== Protein content of untreated human MDA-MB-231 breast cancer cell lysate [1-158 of 1902] ==

MDA-MB-231 is a triple-negative human breast adenocarcinoma cell line with a mesenchymal-like, highly invasive character. Here cultured cells were washed, pelleted and lysed without any fractionation, giving the total-proteome reference against which heat- and acid-based enrichments of intrinsically disordered proteins were compared.

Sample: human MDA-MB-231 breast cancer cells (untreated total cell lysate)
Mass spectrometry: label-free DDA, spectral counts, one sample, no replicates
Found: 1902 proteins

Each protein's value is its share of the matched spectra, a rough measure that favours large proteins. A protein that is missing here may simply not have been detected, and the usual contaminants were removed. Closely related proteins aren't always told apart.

{"Rank": 1, "Gene name": "PLEC", "Accession": "Q15149", "Amount (%)": 1.3}
{"Rank": 2, "Gene name": "AHNAK", "Accession": "Q09666", "Amount (%)": 1.1}
{"Rank": 3, "Gene name": "ACTB", "Accession": "P60709", "Amount (%)": 1}
{"Rank": 4, "Gene name": "VIM", "Accession": "P08670", "Amount (%)": 1}
{"Rank": 5, "Gene name": "EEF1A1", "Accession": "P68104", "Amount (%)": 0.85}
{"Rank": 6, "Gene name": "MYH9", "Accession": "P35579", "Amount (%)": 0.78}
{"Rank": 7, "Gene name": "PKM", "Accession": "P14618", "Amount (%)": 0.77}
{"Rank": 8, "Gene name": "FLNB", "Accession": "O75369", "Amount (%)": 0.75}
{"Rank": 9, "Gene name": "TUBB", "Accession": "P07437", "Amount (%)": 0.67}
{"Rank": 10, "Gene name": "ENO1", "Accession": "P06733", "Amount (%)": 0.62}
{"Rank": 11, "Gene name": "DYNC1H1", "Accession": "Q14204", "Amount (%)": 0.6}
{"Rank": 12, "Gene name": "TUBA1B", "Accession": "P68363", "Amount (%)": 0.59}
{"Rank": 13, "Gene name": "GAPDH", "Accession": "P04406", "Amount (%)": 0.59}
{"Rank": 14, "Gene name": "FLNA", "Accession": "P21333", "Amount (%)": 0.55}
{"Rank": 15, "Gene name": "HSP90AA1", "Accession": "P07900", "Amount (%)": 0.53}
{"Rank": 16, "Gene name": "ACTN4", "Accession": "O43707", "Amount (%)": 0.48}
{"Rank": 17, "Gene name": "SPTAN1", "Accession": "Q13813", "Amount (%)": 0.46}
{"Rank": 18, "Gene name": "HSPA8", "Accession": "P11142", "Amount (%)": 0.42}
{"Rank": 19, "Gene name": "TLN1", "Accession": "Q9Y490", "Amount (%)": 0.42}
{"Rank": 20, "Gene name": "MYOF", "Accession": "Q9NZM1", "Amount (%)": 0.39}
{"Rank": 21, "Gene name": "MSN", "Accession": "P26038", "Amount (%)": 0.38}
{"Rank": 22, "Gene name": "HNRNPA2B1", "Accession": "P22626", "Amount (%)": 0.37}
{"Rank": 23, "Gene name": "PRKDC", "Accession": "P78527", "Amount (%)": 0.36}
{"Rank": 24, "Gene name": "CLTC", "Accession": "Q00610", "Amount (%)": 0.35}
{"Rank": 25, "Gene name": "LDHA", "Accession": "P00338", "Amount (%)": 0.35}
{"Rank": 26, "Gene name": "SPTBN1", "Accession": "Q01082", "Amount (%)": 0.33}
{"Rank": 27, "Gene name": "LMNA", "Accession": "P02545", "Amount (%)": 0.33}
{"Rank": 28, "Gene name": "EEF2", "Accession": "P13639", "Amount (%)": 0.32}
{"Rank": 29, "Gene name": "PGK1", "Accession": "P00558", "Amount (%)": 0.32}
{"Rank": 30, "Gene name": "ANXA2", "Accession": "P07355", "Amount (%)": 0.31}
{"Rank": 31, "Gene name": "FASN", "Accession": "P49327", "Amount (%)": 0.3}
{"Rank": 32, "Gene name": "ALDOA", "Accession": "P04075", "Amount (%)": 0.3}
{"Rank": 33, "Gene name": "HSP90B1", "Accession": "P14625", "Amount (%)": 0.29}
{"Rank": 34, "Gene name": "HSPD1", "Accession": "P10809", "Amount (%)": 0.29}
{"Rank": 35, "Gene name": "HSPA5", "Accession": "P11021", "Amount (%)": 0.27}
{"Rank": 36, "Gene name": "PFN1", "Accession": "P07737", "Amount (%)": 0.26}
{"Rank": 37, "Gene name": "VCL", "Accession": "P18206", "Amount (%)": 0.25}
{"Rank": 38, "Gene name": "HSP90AB1", "Accession": "P08238", "Amount (%)": 0.24}
{"Rank": 39, "Gene name": "VCP", "Accession": "P55072", "Amount (%)": 0.24}
{"Rank": 40, "Gene name": "IQGAP1", "Accession": "P46940", "Amount (%)": 0.24}
{"Rank": 41, "Gene name": "NPM1", "Accession": "P06748", "Amount (%)": 0.22}
{"Rank": 42, "Gene name": "KRT19", "Accession": "P08727", "Amount (%)": 0.22}
{"Rank": 43, "Gene name": "H4C1", "Accession": "P62805", "Amount (%)": 0.22}
{"Rank": 44, "Gene name": "HNRNPA1", "Accession": "P09651", "Amount (%)": 0.21}
{"Rank": 45, "Gene name": "HNRNPK", "Accession": "P61978", "Amount (%)": 0.21}
{"Rank": 46, "Gene name": "ACTN1", "Accession": "P12814", "Amount (%)": 0.2}
{"Rank": 47, "Gene name": "GCN1", "Accession": "Q92616", "Amount (%)": 0.2}
{"Rank": 48, "Gene name": "GANAB", "Accession": "Q14697", "Amount (%)": 0.2}
{"Rank": 49, "Gene name": "KRT8", "Accession": "P05787", "Amount (%)": 0.2}
{"Rank": 50, "Gene name": "YWHAE", "Accession": "P62258", "Amount (%)": 0.2}
{"Rank": 51, "Gene name": "CFL1", "Accession": "P23528", "Amount (%)": 0.2}
{"Rank": 52, "Gene name": "PPIA", "Accession": "P62937", "Amount (%)": 0.2}
{"Rank": 53, "Gene name": "RRBP1", "Accession": "Q9P2E9", "Amount (%)": 0.2}
{"Rank": 54, "Gene name": "ANXA6", "Accession": "P08133", "Amount (%)": 0.19}
{"Rank": 55, "Gene name": "EPRS1", "Accession": "P07814", "Amount (%)": 0.19}
{"Rank": 56, "Gene name": "HNRNPM", "Accession": "P52272", "Amount (%)": 0.19}
{"Rank": 57, "Gene name": "TPI1", "Accession": "P60174", "Amount (%)": 0.18}
{"Rank": 58, "Gene name": "PYGB", "Accession": "P11216", "Amount (%)": 0.18}
{"Rank": 59, "Gene name": "HSPA1A", "Accession": "P0DMV8", "Amount (%)": 0.18}
{"Rank": 60, "Gene name": "CCT2", "Accession": "P78371", "Amount (%)": 0.18}
{"Rank": 61, "Gene name": "ANXA5", "Accession": "P08758", "Amount (%)": 0.18}
{"Rank": 62, "Gene name": "P4HB", "Accession": "P07237", "Amount (%)": 0.17}
{"Rank": 63, "Gene name": "ANXA1", "Accession": "P04083", "Amount (%)": 0.17}
{"Rank": 64, "Gene name": "PSMD2", "Accession": "Q13200", "Amount (%)": 0.17}
{"Rank": 65, "Gene name": "HNRNPU", "Accession": "Q00839", "Amount (%)": 0.17}
{"Rank": 66, "Gene name": "HSPA4", "Accession": "P34932", "Amount (%)": 0.17}
{"Rank": 67, "Gene name": "EEF1G", "Accession": "P26641", "Amount (%)": 0.17}
{"Rank": 68, "Gene name": "COPA", "Accession": "P53621", "Amount (%)": 0.17}
{"Rank": 69, "Gene name": "EIF3A", "Accession": "Q14152", "Amount (%)": 0.17}
{"Rank": 70, "Gene name": "EIF4A1", "Accession": "P60842", "Amount (%)": 0.16}
{"Rank": 71, "Gene name": "LRPPRC", "Accession": "P42704", "Amount (%)": 0.16}
{"Rank": 72, "Gene name": "CALR", "Accession": "P27797", "Amount (%)": 0.16}
{"Rank": 73, "Gene name": "TKT", "Accession": "P29401", "Amount (%)": 0.16}
{"Rank": 74, "Gene name": "MAP1B", "Accession": "P46821", "Amount (%)": 0.16}
{"Rank": 75, "Gene name": "DHX9", "Accession": "Q08211", "Amount (%)": 0.16}
{"Rank": 76, "Gene name": "H2BC5", "Accession": "P58876", "Amount (%)": 0.16}
{"Rank": 77, "Gene name": "AP2B1", "Accession": "P63010", "Amount (%)": 0.16}
{"Rank": 78, "Gene name": "IPO5", "Accession": "O00410", "Amount (%)": 0.15}
{"Rank": 79, "Gene name": "NUMA1", "Accession": "Q14980", "Amount (%)": 0.15}
{"Rank": 80, "Gene name": "MKI67", "Accession": "P46013", "Amount (%)": 0.15}
{"Rank": 81, "Gene name": "FLNC", "Accession": "Q14315", "Amount (%)": 0.15}
{"Rank": 82, "Gene name": "KRT18", "Accession": "P05783", "Amount (%)": 0.15}
{"Rank": 83, "Gene name": "PDCD6IP", "Accession": "Q8WUM4", "Amount (%)": 0.15}
{"Rank": 84, "Gene name": "MAP4", "Accession": "P27816", "Amount (%)": 0.15}
{"Rank": 85, "Gene name": "ATP1A1", "Accession": "P05023", "Amount (%)": 0.15}
{"Rank": 86, "Gene name": "XRCC6", "Accession": "P12956", "Amount (%)": 0.14}
{"Rank": 87, "Gene name": "ILF3", "Accession": "Q12906", "Amount (%)": 0.14}
{"Rank": 88, "Gene name": "PDIA3", "Accession": "P30101", "Amount (%)": 0.14}
{"Rank": 89, "Gene name": "CTSD", "Accession": "P07339", "Amount (%)": 0.14}
{"Rank": 90, "Gene name": "NCL", "Accession": "P19338", "Amount (%)": 0.14}
{"Rank": 91, "Gene name": "XRCC5", "Accession": "P13010", "Amount (%)": 0.14}
{"Rank": 92, "Gene name": "TPM4", "Accession": "P67936", "Amount (%)": 0.14}
{"Rank": 93, "Gene name": "PRPF8", "Accession": "Q6P2Q9", "Amount (%)": 0.14}
{"Rank": 94, "Gene name": "MATR3", "Accession": "P43243", "Amount (%)": 0.14}
{"Rank": 95, "Gene name": "ACLY", "Accession": "P53396", "Amount (%)": 0.13}
{"Rank": 96, "Gene name": "ATP5F1B", "Accession": "P06576", "Amount (%)": 0.13}
{"Rank": 97, "Gene name": "CCT5", "Accession": "P48643", "Amount (%)": 0.13}
{"Rank": 98, "Gene name": "XPO1", "Accession": "O14980", "Amount (%)": 0.13}
{"Rank": 99, "Gene name": "PGAM1", "Accession": "P18669", "Amount (%)": 0.13}
{"Rank": 100, "Gene name": "PTBP1", "Accession": "P26599", "Amount (%)": 0.13}
{"Rank": 101, "Gene name": "YWHAZ", "Accession": "P63104", "Amount (%)": 0.13}
{"Rank": 102, "Gene name": "KTN1", "Accession": "Q86UP2", "Amount (%)": 0.13}
{"Rank": 103, "Gene name": "IARS1", "Accession": "P41252", "Amount (%)": 0.13}
{"Rank": 104, "Gene name": "PDIA4", "Accession": "P13667", "Amount (%)": 0.13}
{"Rank": 105, "Gene name": "CSE1L", "Accession": "P55060", "Amount (%)": 0.13}
{"Rank": 106, "Gene name": "DPYSL2", "Accession": "Q16555", "Amount (%)": 0.13}
{"Rank": 107, "Gene name": "NAMPT", "Accession": "P43490", "Amount (%)": 0.13}
{"Rank": 108, "Gene name": "DDX5", "Accession": "P17844", "Amount (%)": 0.13}
{"Rank": 109, "Gene name": "SF3B1", "Accession": "O75533", "Amount (%)": 0.13}
{"Rank": 110, "Gene name": "SLC25A5", "Accession": "P05141", "Amount (%)": 0.12}
{"Rank": 111, "Gene name": "HK1", "Accession": "P19367", "Amount (%)": 0.12}
{"Rank": 112, "Gene name": "YWHAQ", "Accession": "P27348", "Amount (%)": 0.12}
{"Rank": 113, "Gene name": "PPP2R1A", "Accession": "P30153", "Amount (%)": 0.12}
{"Rank": 114, "Gene name": "STIP1", "Accession": "P31948", "Amount (%)": 0.12}
{"Rank": 115, "Gene name": "LMNB1", "Accession": "P20700", "Amount (%)": 0.12}
{"Rank": 116, "Gene name": "SFPQ", "Accession": "P23246", "Amount (%)": 0.12}
{"Rank": 117, "Gene name": "CAPN2", "Accession": "P17655", "Amount (%)": 0.12}
{"Rank": 118, "Gene name": "ITGB4", "Accession": "P16144", "Amount (%)": 0.12}
{"Rank": 119, "Gene name": "KHSRP", "Accession": "Q92945", "Amount (%)": 0.12}
{"Rank": 120, "Gene name": "ATP5F1A", "Accession": "P25705", "Amount (%)": 0.12}
{"Rank": 121, "Gene name": "KIF5B", "Accession": "P33176", "Amount (%)": 0.12}
{"Rank": 122, "Gene name": "PSMD1", "Accession": "Q99460", "Amount (%)": 0.12}
{"Rank": 123, "Gene name": "SND1", "Accession": "Q7KZF4", "Amount (%)": 0.12}
{"Rank": 124, "Gene name": "TARS1", "Accession": "P26639", "Amount (%)": 0.12}
{"Rank": 125, "Gene name": "UBA1", "Accession": "P22314", "Amount (%)": 0.12}
{"Rank": 126, "Gene name": "PTMA", "Accession": "P06454", "Amount (%)": 0.12}
{"Rank": 127, "Gene name": "RPS3A", "Accession": "P61247", "Amount (%)": 0.12}
{"Rank": 128, "Gene name": "LASP1", "Accession": "Q14847", "Amount (%)": 0.12}
{"Rank": 129, "Gene name": "KPNB1", "Accession": "Q14974", "Amount (%)": 0.12}
{"Rank": 130, "Gene name": "TCP1", "Accession": "P17987", "Amount (%)": 0.12}
{"Rank": 131, "Gene name": "MTHFD1", "Accession": "P11586", "Amount (%)": 0.12}
{"Rank": 132, "Gene name": "ITGA2", "Accession": "P17301", "Amount (%)": 0.12}
{"Rank": 133, "Gene name": "SNRNP200", "Accession": "O75643", "Amount (%)": 0.12}
{"Rank": 134, "Gene name": "CCT8", "Accession": "P50990", "Amount (%)": 0.12}
{"Rank": 135, "Gene name": "PABPC1", "Accession": "P11940", "Amount (%)": 0.12}
{"Rank": 136, "Gene name": "COPB2", "Accession": "P35606", "Amount (%)": 0.12}
{"Rank": 137, "Gene name": "AARS1", "Accession": "P49588", "Amount (%)": 0.11}
{"Rank": 138, "Gene name": "CCT7", "Accession": "Q99832", "Amount (%)": 0.11}
{"Rank": 139, "Gene name": "GPI", "Accession": "P06744", "Amount (%)": 0.11}
{"Rank": 140, "Gene name": "EIF4G1", "Accession": "Q04637", "Amount (%)": 0.11}
{"Rank": 141, "Gene name": "EIF5A", "Accession": "P63241", "Amount (%)": 0.11}
{"Rank": 142, "Gene name": "COPG1", "Accession": "Q9Y678", "Amount (%)": 0.11}
{"Rank": 143, "Gene name": "NME2", "Accession": "P22392", "Amount (%)": 0.11}
{"Rank": 144, "Gene name": "HYOU1", "Accession": "Q9Y4L1", "Amount (%)": 0.11}
{"Rank": 145, "Gene name": "HSPH1", "Accession": "Q92598", "Amount (%)": 0.11}
{"Rank": 146, "Gene name": "TAGLN2", "Accession": "P37802", "Amount (%)": 0.11}
{"Rank": 147, "Gene name": "PRKCSH", "Accession": "P14314", "Amount (%)": 0.11}
{"Rank": 148, "Gene name": "SUPT16H", "Accession": "Q9Y5B9", "Amount (%)": 0.11}
{"Rank": 149, "Gene name": "ATIC", "Accession": "P31939", "Amount (%)": 0.11}
{"Rank": 150, "Gene name": "VARS1", "Accession": "P26640", "Amount (%)": 0.11}
{"Rank": 151, "Gene name": "H2AC18", "Accession": "Q6FI13", "Amount (%)": 0.11}
{"Rank": 152, "Gene name": "PRDX1", "Accession": "Q06830", "Amount (%)": 0.11}
{"Rank": 153, "Gene name": "LARS1", "Accession": "Q9P2J5", "Amount (%)": 0.11}
{"Rank": 154, "Gene name": "PLS3", "Accession": "P13797", "Amount (%)": 0.11}
{"Rank": 155, "Gene name": "TMPO", "Accession": "P42166", "Amount (%)": 0.11}
{"Rank": 156, "Gene name": "LGALS1", "Accession": "P09382", "Amount (%)": 0.11}
{"Rank": 157, "Gene name": "EZR", "Accession": "P15311", "Amount (%)": 0.11}
{"Rank": 158, "Gene name": "CCT3", "Accession": "P49368", "Amount (%)": 0.11}

The most abundant proteins are large cytoskeletal and scaffold proteins (plectin, AHNAK, filamins, spectrins, non-muscle myosin), with vimentin ranked near actin, as expected for this vimentin-rich line. Glycolytic enzymes, chaperones and translation factors make up much of the rest. Keratins 8 and 19 are detected at lower levels, consistent with the line's residual epithelial features.